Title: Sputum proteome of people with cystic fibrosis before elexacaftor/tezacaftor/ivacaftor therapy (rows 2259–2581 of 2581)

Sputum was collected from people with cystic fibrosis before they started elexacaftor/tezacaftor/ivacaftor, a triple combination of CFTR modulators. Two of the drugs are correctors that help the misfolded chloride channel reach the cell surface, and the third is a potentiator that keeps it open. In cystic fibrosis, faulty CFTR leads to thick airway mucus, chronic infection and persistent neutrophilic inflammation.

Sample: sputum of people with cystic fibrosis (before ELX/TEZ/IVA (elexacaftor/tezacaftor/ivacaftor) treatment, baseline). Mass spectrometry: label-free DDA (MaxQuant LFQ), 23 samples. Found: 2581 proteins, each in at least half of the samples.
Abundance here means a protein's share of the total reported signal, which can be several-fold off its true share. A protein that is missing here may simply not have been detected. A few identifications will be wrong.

Gene name	Protein name	Share (ppm)	Found in
MAP3K5	Mitogen-activated protein kinase kinase kinase 5	8	14/23
ZZEF1	Zinc finger ZZ-type and EF-hand domain-containing protein 1	8	17/23
RPS24	Small ribosomal subunit protein eS24	8	16/23
SRSF2/SRSF8	Serine/arginine-rich splicing factor 2	8	12/23
LGALS9	Galectin-9	8	21/23
EIF2A	Eukaryotic translation initiation factor 2A	8	18/23
MGAT1	Alpha-1,3-mannosyl-glycoprotein 2-beta-N-acetylglucosaminyltransferase	7.9	17/23
VPS33A	Vacuolar protein sorting-associated protein 33A	7.9	18/23
IGKV2-40/IGKV2D-40	Immunoglobulin kappa variable 2-40	7.9	16/23
CHKB	Choline/ethanolamine kinase	7.9	16/23
OSBP	Oxysterol-binding protein 1	7.9	13/23
LNPK	Endoplasmic reticulum junction formation protein lunapark	7.9	13/23
POF1B	Protein POF1B	7.8	18/23
UBL3	Ubiquitin-like protein 3	7.8	17/23
IL18	Interleukin-18	7.8	17/23
ALG3	Dol-P-Man:Man(5)GlcNAc(2)-PP-Dol alpha-1,3-mannosyltransferase	7.8	14/23
NSDHL	Sterol-4-alpha-carboxylate 3-dehydrogenase, decarboxylating	7.8	18/23
TRIM22	E3 ubiquitin-protein ligase TRIM22	7.8	17/23
FUBP1	Far upstream element-binding protein 1	7.8	17/23
STX4	Syntaxin-4	7.7	13/23
DNAJB1	DnaJ homolog subfamily B member 1	7.7	15/23
RNF149	E3 ubiquitin-protein ligase RNF149	7.7	18/23
SRM	Spermidine synthase	7.7	20/23
LRRC59	Leucine-rich repeat-containing protein 59	7.7	12/23
LGALSL	Galectin-related protein	7.7	12/23
AHSA1	Activator of 90 kDa heat shock protein ATPase homolog 1	7.6	20/23
RPL31	Large ribosomal subunit protein eL31	7.6	15/23
PGM3	Phosphoacetylglucosamine mutase	7.6	17/23
VAMP3/VAMP2	Vesicle-associated membrane protein 3	7.6	14/23
PMPCB	Mitochondrial-processing peptidase subunit beta	7.6	18/23
PCYT1A	Choline-phosphate cytidylyltransferase A	7.6	14/23
KALRN	Kalirin	7.5	19/23
CTNND1	Catenin delta-1	7.5	16/23
ASRGL1	Isoaspartyl peptidase/L-asparaginase	7.5	13/23
SLC66A3	Solute carrier family 66 member 3	7.5	17/23
PPP2R5E	Serine/threonine-protein phosphatase 2A 56 kDa regulatory subunit epsilon isoform	7.5	17/23
RSPH9	Radial spoke head protein 9 homolog	7.5	14/23
MRI1	Methylthioribose-1-phosphate isomerase	7.5	13/23
FAHD2A/FAHD2B	Oxaloacetate tautomerase FAHD2A, mitochondrial	7.4	16/23
RHOT1	Mitochondrial Rho GTPase 1	7.4	18/23
CASP4	Caspase-4	7.4	20/23
HACD4	Very-long-chain (3R)-3-hydroxyacyl-CoA dehydratase 4	7.4	17/23
RPS3A	Small ribosomal subunit protein eS1	7.4	18/23
PKP3	Plakophilin-3	7.4	20/23
IFT88	Intraflagellar transport protein 88 homolog	7.4	14/23
APOE	Apolipoprotein E	7.3	15/23
SUPT16H	FACT complex subunit SPT16	7.3	15/23
DDX5	Probable ATP-dependent RNA helicase DDX5	7.3	16/23
PTPN23	Tyrosine-protein phosphatase non-receptor type 23	7.3	16/23
EIF3D	Eukaryotic translation initiation factor 3 subunit D	7.3	18/23
CPQ	Carboxypeptidase Q	7.3	12/23
SNX5	Sorting nexin-5	7.3	13/23
RPL36	Large ribosomal subunit protein eL36	7.3	14/23
DAPK2	Death-associated protein kinase 2	7.3	14/23
ECPAS	Proteasome adapter and scaffold protein ECM29	7.3	18/23
MYCBP2	E3 ubiquitin-protein ligase MYCBP2	7.3	12/23
NPEPL1	Probable aminopeptidase NPEPL1	7.3	16/23
MON2	Protein MON2 homolog	7.2	21/23
PON1	Serum paraoxonase/arylesterase 1	7.2	12/23
VPS36	Vacuolar protein-sorting-associated protein 36	7.2	20/23
CIAO2A	Cytosolic iron-sulfur assembly component 2A	7.2	17/23
USP4	Ubiquitin carboxyl-terminal hydrolase 4	7.2	17/23
PCK2	Phosphoenolpyruvate carboxykinase [GTP], mitochondrial	7.2	14/23
EXOC7	Exocyst complex component 7	7.2	17/23
IL36A	Interleukin-36 alpha	7.2	14/23
RNF31	E3 ubiquitin-protein ligase RNF31	7.2	18/23
FBLN1	Fibulin-1	7.2	13/23
PECR	Peroxisomal trans-2-enoyl-CoA reductase	7.1	16/23
CCDC47	PAT complex subunit CCDC47	7.1	12/23
SPCS2	Signal peptidase complex subunit 2	7.1	18/23
RPL32	Large ribosomal subunit protein eL32	7.1	17/23
PGRMC1	Membrane-associated progesterone receptor component 1	7.1	13/23
WWP2	NEDD4-like E3 ubiquitin-protein ligase WWP2	7.1	12/23
ANK3	Ankyrin-3	7	16/23
CUL3	Cullin-3	7	15/23
NIT1	Deaminated glutathione amidase	7	13/23
AGFG1	Arf-GAP domain and FG repeat-containing protein 1	7	15/23
DUSP3	Dual specificity protein phosphatase 3	6.9	15/23
ELAVL1	ELAV-like protein 1	6.9	16/23
SNRNP200	U5 small nuclear ribonucleoprotein 200 kDa helicase	6.9	18/23
CARS1	Cysteine--tRNA ligase, cytoplasmic	6.9	14/23
OAS3	2'-5'-oligoadenylate synthase 3	6.9	14/23
SEC24D	Protein transport protein Sec24D	6.9	13/23
SPARCL1	SPARC-like protein 1	6.9	15/23
FAM107B	Protein FAM107B	6.8	16/23
SEC13	Protein SEC13 homolog	6.8	15/23
EEF1E1	Eukaryotic translation elongation factor 1 epsilon-1	6.8	15/23
IRAK4	Interleukin-1 receptor-associated kinase 4	6.8	14/23
MMP25	Matrix metalloproteinase-25	6.7	14/23
NAGA	Alpha-N-acetylgalactosaminidase	6.7	14/23
AVL9	Late secretory pathway protein AVL9 homolog	6.7	18/23
FAM3C	Protein FAM3C	6.7	14/23
BARGIN/SH3BP1	Bargin	6.7	13/23
H1-0	Histone H1.0	6.7	14/23
ALDH1A3	Retinaldehyde dehydrogenase 3	6.7	12/23
NFU1	NFU1 iron-sulfur cluster scaffold homolog, mitochondrial	6.7	12/23
EPRS1	Bifunctional glutamate/proline--tRNA ligase	6.6	16/23
CCDC17	Coiled-coil domain-containing protein 17	6.6	14/23
ARHGEF10L	Rho guanine nucleotide exchange factor 10-like protein	6.6	16/23
STAMBP	STAM-binding protein	6.6	13/23
PDPK1/PDPK2P	3-phosphoinositide-dependent protein kinase 1	6.5	14/23
MAP4K2	Mitogen-activated protein kinase kinase kinase kinase 2	6.5	15/23
NHERF2	Na(+)/H(+) exchange regulatory cofactor NHE-RF2	6.5	13/23
PLAA	Phospholipase A-2-activating protein	6.5	16/23
PACRG	Parkin coregulated gene protein	6.5	14/23
WDR44	WD repeat-containing protein 44	6.5	18/23
PGLYRP2	N-acetylmuramoyl-L-alanine amidase	6.5	14/23
AK1	Adenylate kinase isoenzyme 1	6.5	18/23
EPPK1	Epiplakin	6.4	18/23
TRAP1	Heat shock protein 75 kDa, mitochondrial	6.4	16/23
DTX3L	E3 ubiquitin-protein ligase DTX3L	6.4	12/23
HSPA13	Heat shock 70 kDa protein 13	6.4	12/23
KRT15	Keratin, type I cytoskeletal 15	6.4	16/23
PRMT5	Protein arginine N-methyltransferase 5	6.4	13/23
PAXX	Protein PAXX	6.4	15/23
NAE1	NEDD8-activating enzyme E1 regulatory subunit	6.4	14/23
G3BP1	Ras GTPase-activating protein-binding protein 1	6.4	14/23
BUD31	Protein BUD31 homolog	6.4	14/23
CYBRD1	Plasma membrane ascorbate-dependent reductase CYBRD1	6.3	16/23
RPS21	Small ribosomal subunit protein eS21	6.3	15/23
MUC13	Mucin-13	6.3	13/23
RNASE4	Ribonuclease 4	6.3	13/23
RAB3GAP2	Rab3 GTPase-activating protein non-catalytic subunit	6.2	13/23
ABCB7	Iron-sulfur clusters transporter ABCB7, mitochondrial	6.2	18/23
CANT1	Soluble calcium-activated nucleotidase 1	6.2	13/23
ERICH3	Glutamate-rich protein 3	6.2	12/23
TMEM205	Transmembrane protein 205	6.2	13/23
EIF4A2	Eukaryotic initiation factor 4A-II	6.2	13/23
HIP1	Huntingtin-interacting protein 1	6.2	15/23
EXOC4	Exocyst complex component 4	6.2	12/23
PTBP3	Polypyrimidine tract-binding protein 3	6.1	13/23
CKAP5	Cytoskeleton-associated protein 5	6.1	12/23
WDR35	WD repeat-containing protein 35	6.1	16/23
GMDS	GDP-mannose 4,6 dehydratase	6.1	12/23
COPS2	COP9 signalosome complex subunit 2	6.1	17/23
RBCK1	RanBP-type and C3HC4-type zinc finger-containing protein 1	6	12/23
FAF1	FAS-associated factor 1	6	15/23
AHNAK2	Protein AHNAK2	6	18/23
CSNK1A1	Casein kinase I isoform alpha	6	15/23
PPOX	Protoporphyrinogen oxidase	6	13/23
CD101	Immunoglobulin superfamily member 2	6	15/23
DDX46	Probable ATP-dependent RNA helicase DDX46	6	18/23
SERPINB13	Serpin B13	5.9	13/23
ABCF1	ATP-binding cassette sub-family F member 1	5.9	13/23
SULT2B1	Sulfotransferase 2B1	5.8	13/23
OSCAR	Osteoclast-associated immunoglobulin-like receptor	5.8	16/23
TRAPPC1	Trafficking protein particle complex subunit 1	5.8	16/23
ALG2	Alpha-1,3/1,6-mannosyltransferase ALG2	5.8	15/23
SLCO4C1	Solute carrier organic anion transporter family member 4C1	5.7	12/23
ARHGEF18	Rho guanine nucleotide exchange factor 18	5.7	14/23
VWA5A	von Willebrand factor A domain-containing protein 5A	5.7	15/23
IFT56	Intraflagellar transport protein 56	5.7	12/23
SRP72	Signal recognition particle subunit SRP72	5.7	16/23
TRAPPC10	Trafficking protein particle complex subunit 10	5.7	12/23
ATP9A	Probable phospholipid-transporting ATPase IIA	5.7	16/23
PPM1F	Protein phosphatase 1F	5.6	16/23
ZFP36L1	mRNA decay activator protein ZFP36L1	5.6	13/23
SNRNP70	U1 small nuclear ribonucleoprotein 70 kDa	5.6	13/23
CRABP2	Cellular retinoic acid-binding protein 2	5.6	13/23
UBASH3B	Ubiquitin-associated and SH3 domain-containing protein B	5.6	15/23
CCDC22	Coiled-coil domain-containing protein 22	5.6	13/23
PILRA	Paired immunoglobulin-like type 2 receptor alpha	5.5	18/23
CTPS1	CTP synthase 1	5.5	16/23
FRYL	Protein furry homolog-like	5.5	16/23
COMMD3	COMM domain-containing protein 3	5.5	16/23
CHCHD3	MICOS complex subunit MIC19	5.5	13/23
COL6A1	Collagen alpha-1(VI) chain	5.4	14/23
GALNT2	Polypeptide N-acetylgalactosaminyltransferase 2	5.4	14/23
LSS	Lanosterol synthase	5.4	16/23
PPME1	Protein phosphatase methylesterase 1	5.4	14/23
LIMD2	LIM domain-containing protein 2	5.4	15/23
LRRFIP1	Leucine-rich repeat flightless-interacting protein 1	5.4	17/23
SNX2	Sorting nexin-2	5.4	15/23
C8B	Complement component C8 beta chain	5.4	12/23
CTNNA2	Catenin alpha-2	5.3	14/23
LMF2	Lipase maturation factor 2	5.3	13/23
PTPN22	Tyrosine-protein phosphatase non-receptor type 22	5.3	14/23
IFIT1	Antiviral innate immune response effector IFIT1	5.3	14/23
REPS1	RalBP1-associated Eps domain-containing protein 1	5.3	12/23
MCCC2	Methylcrotonoyl-CoA carboxylase beta chain, mitochondrial	5.3	13/23
RPL8	Large ribosomal subunit protein uL2	5.3	17/23
GSTZ1	Maleylacetoacetate isomerase	5.3	12/23
RBMX/RBMXL2	RNA-binding motif protein, X chromosome	5.3	13/23
COQ8A	Atypical kinase COQ8A, mitochondrial	5.3	17/23
PRUNE2	Protein prune homolog 2	5.2	12/23
B3GNT7	UDP-GlcNAc:betaGal beta-1,3-N-acetylglucosaminyltransferase 7	5.2	12/23
RBM39	RNA-binding protein 39	5.2	13/23
NACA	Nascent polypeptide-associated complex subunit alpha	5.2	13/23
IFT172	Intraflagellar transport protein 172 homolog	5.1	14/23
DSC2	Desmocollin-2	5.1	15/23
ECHDC1	Ethylmalonyl-CoA decarboxylase	5	13/23
DENND1C	DENN domain-containing protein 1C	5	12/23
RPS6KA2	Ribosomal protein S6 kinase alpha-2	5	12/23
IFT140	Intraflagellar transport protein 140 homolog	5	16/23
TTC38	Tetratricopeptide repeat protein 38	5	15/23
PTGR1	Prostaglandin reductase 1	5	14/23
FUCA2	Plasma alpha-L-fucosidase	5	15/23
PARP10	Protein mono-ADP-ribosyltransferase PARP10	5	12/23
POSTN	Periostin	5	13/23
ZC3HAV1	Zinc finger CCCH-type antiviral protein 1	5	16/23
DAP3	Small ribosomal subunit protein mS29	4.9	16/23
PFKP	ATP-dependent 6-phosphofructokinase, platelet type	4.9	18/23
CIMAP1B	Ciliary microtubule associated protein 1B	4.9	12/23
OSGEP	tRNA N6-adenosine threonylcarbamoyltransferase	4.9	13/23
SRPRA	Signal recognition particle receptor subunit alpha	4.9	12/23
PREB	Guanine nucleotide-exchange factor SEC12	4.9	14/23
CAPN7	Calpain-7	4.9	15/23
CLN5	Bis(monoacylglycero)phosphate synthase CLN5	4.9	15/23
FARSA	Phenylalanine--tRNA ligase alpha subunit	4.8	13/23
RHOF	Rho-related GTP-binding protein RhoF	4.8	12/23
ASS1	Argininosuccinate synthase	4.8	13/23
LYPD3	Ly6/PLAUR domain-containing protein 3	4.8	14/23
RAF1	RAF proto-oncogene serine/threonine-protein kinase	4.8	12/23
PFKFB4	6-phosphofructo-2-kinase/fructose-2,6-bisphosphatase 4	4.8	14/23
ACP2	Lysosomal acid phosphatase	4.7	12/23
ABCF2	ATP-binding cassette sub-family F member 2	4.7	14/23
KRT84	Keratin, type II cuticular Hb4	4.6	21/23
ISG15	Ubiquitin-like protein ISG15	4.6	14/23
RPL10	Large ribosomal subunit protein uL16	4.6	12/23
TBC1D1	TBC1 domain family member 1	4.6	12/23
RARRES1	Retinoic acid receptor responder protein 1	4.6	20/23
FKBP4	Peptidyl-prolyl cis-trans isomerase FKBP4	4.6	12/23
TBC1D9B	TBC1 domain family member 9B	4.6	15/23
PDZD8	PDZ domain-containing protein 8	4.6	13/23
MVK	Mevalonate kinase	4.5	12/23
NCCRP1	F-box only protein 50	4.5	15/23
ABHD12	Lysophosphatidylserine lipase ABHD12	4.5	13/23
PEBP4	Phosphatidylethanolamine-binding protein 4	4.5	13/23
IRF5	Interferon regulatory factor 5	4.4	14/23
MTARC1/MTARC2	Mitochondrial amidoxime-reducing component 1	4.4	12/23
AKR1B10	Aldo-keto reductase family 1 member B10	4.4	18/23
GBP5	Guanylate-binding protein 5	4.3	14/23
KPNA6/KPNA5	Importin subunit alpha-7	4.3	13/23
LZTFL1	Leucine zipper transcription factor-like protein 1	4.3	12/23
SUPT5H	Transcription elongation factor SPT5	4.2	13/23
ITIH2	Inter-alpha-trypsin inhibitor heavy chain H2	4.2	12/23
RAE1	mRNA export factor RAE1	4.2	12/23
SLC25A12	Electrogenic aspartate/glutamate antiporter SLC25A12, mitochondrial	4.2	13/23
EEPD1	Endonuclease/exonuclease/phosphatase family domain-containing protein 1	4.1	13/23
SELL	L-selectin	4.1	13/23
RPL9	Large ribosomal subunit protein uL6	4.1	12/23
NDUFS7	NADH dehydrogenase [ubiquinone] iron-sulfur protein 7, mitochondrial	4.1	12/23
CAMSAP1	Calmodulin-regulated spectrin-associated protein 1	4.1	14/23
SKIC3	Superkiller complex protein 3	4.1	13/23
PPP2R1B	Serine/threonine-protein phosphatase 2A 65 kDa regulatory subunit A beta isoform	4.1	14/23
DPM1	Dolichol-phosphate mannosyltransferase subunit 1	4.1	12/23
PSMD9	26S proteasome non-ATPase regulatory subunit 9	4.1	12/23
CARD6	Caspase recruitment domain-containing protein 6	4	14/23
BUB3	Mitotic checkpoint protein BUB3	4	13/23
GALC	Galactocerebrosidase	3.9	14/23
GCHFR	GTP cyclohydrolase 1 feedback regulatory protein	3.9	12/23
CPD	Carboxypeptidase D	3.8	13/23
PDPR	Pyruvate dehydrogenase phosphatase regulatory subunit, mitochondrial	3.8	13/23
SHOC2	Leucine-rich repeat protein SHOC-2	3.8	14/23
APOA2	Apolipoprotein A-II	3.8	12/23
NHLRC2	NHL repeat-containing protein 2	3.8	13/23
PSME3	Proteasome activator complex subunit 3	3.7	12/23
SCGB2A1	Mammaglobin-B	3.7	12/23
CFI	Complement factor I	3.7	12/23
SEC61B	Protein transport protein Sec61 subunit beta	3.7	14/23
SNRPD2	Small nuclear ribonucleoprotein Sm D2	3.7	17/23
ATM	Serine-protein kinase ATM	3.7	13/23
GGA3	ADP-ribosylation factor-binding protein GGA3	3.7	12/23
C2CD5	C2 domain-containing protein 5	3.6	12/23
UBE4A	Ubiquitin conjugation factor E4 A	3.6	12/23
PFDN2	Prefoldin subunit 2	3.6	13/23
ITLN1	Intelectin-1	3.6	14/23
PIK3CG	Phosphatidylinositol 4,5-bisphosphate 3-kinase catalytic subunit gamma isoform	3.5	12/23
FBL	rRNA 2'-O-methyltransferase fibrillarin	3.5	13/23
CASP14	Caspase-14	3.5	13/23
PDP1	[Pyruvate dehydrogenase [acetyl-transferring]]-phosphatase 1, mitochondrial	3.5	12/23
SELENOT	Thioredoxin reductase-like selenoprotein T	3.4	13/23
CALU	Calumenin	3.4	16/23
CFAP52	Cilia- and flagella-associated protein 52	3.4	13/23
H1-10	Histone H1.10	3.4	15/23
CTPS2	CTP synthase 2	3.4	13/23
CLTB	Clathrin light chain B	3.3	15/23
CES2	Cocaine esterase	3.3	16/23
NOP58	Nucleolar protein 58	3.3	13/23
LILRA2	Leukocyte immunoglobulin-like receptor subfamily A member 2	3.3	14/23
F5	Coagulation factor V	3.3	14/23
SYTL2	Synaptotagmin-like protein 2	3.3	13/23
PLCB4	1-phosphatidylinositol 4,5-bisphosphate phosphodiesterase beta-4	3.3	13/23
NSFL1C	NSFL1 cofactor p47	3.2	12/23
POLR2B	DNA-directed RNA polymerase II subunit RPB2	3.2	15/23
C8A	Complement component C8 alpha chain	3.2	13/23
CYP27A1	Sterol 26-hydroxylase, mitochondrial	3.2	12/23
TP53I11	Tumor protein p53-inducible protein 11	3.2	12/23
IFT57	Intraflagellar transport protein 57 homolog	3.1	13/23
KIF13B	Kinesin-like protein KIF13B	3.1	12/23
ABCC1	Multidrug resistance-associated protein 1	3.1	14/23
NMES1	Normal mucosa of esophagus-specific gene 1 protein	3	13/23
GNG5/GNG5B	Guanine nucleotide-binding protein G(I)/G(S)/G(O) subunit gamma-5	3	14/23
SMC1A	Structural maintenance of chromosomes protein 1A	3	12/23
ATP12A	Potassium-transporting ATPase alpha chain 2	3	13/23
CLTA	Clathrin light chain A	3	13/23
ACAD8	Isobutyryl-CoA dehydrogenase, mitochondrial	2.9	13/23
PPP5C	Serine/threonine-protein phosphatase 5	2.9	13/23
CDHR3	Cadherin-related family member 3	2.9	12/23
TMEM245	Transmembrane protein 245	2.9	13/23
MAB21L4	Protein mab-21-like 4	2.9	16/23
CCZ1/CCZ1B	Vacuolar fusion protein CCZ1 homolog	2.8	12/23
TACSTD2	Tumor-associated calcium signal transducer 2	2.8	16/23
HMOX2	Heme oxygenase 2	2.8	12/23
TUBB2A/TUBB2B	Tubulin beta-2A chain	2.5	14/23
SKIC2	Superkiller complex protein 2	2.5	16/23
LRP1	Prolow-density lipoprotein receptor-related protein 1	2.5	13/23
TPM1	Tropomyosin alpha-1 chain	2.4	12/23
MRPL38	Large ribosomal subunit protein mL38	2.3	15/23
SPTBN2	Spectrin beta chain, non-erythrocytic 2	2.2	13/23
YBX1/YBX2	Y-box-binding protein 1	2.1	12/23
DSG1	Desmoglein-1	2.1	13/23
NIF3L1	NIF3-like protein 1	2.1	12/23
WDR91	WD repeat-containing protein 91	2.1	13/23
ST6GAL1	Beta-galactoside alpha-2,6-sialyltransferase 1	2	12/23
SLC4A1	Band 3 anion transport protein	2	15/23
EIF2S2	Eukaryotic translation initiation factor 2 subunit 2	1.8	14/23
ST3GAL1	CMP-N-acetylneuraminate-beta-galactosamide-alpha-2,3-sialyltransferase 1	1.7	13/23
CD33	Myeloid cell surface antigen CD33	1.6	12/23
RPL19	Large ribosomal subunit protein eL19	1.4	16/23
TRIM16/TRIM16L	Tripartite motif-containing protein 16	1	12/23
HSD17B13	17-beta-hydroxysteroid dehydrogenase 13	0.88	12/23
KRT36	Keratin, type I cuticular Ha6	0.62	13/23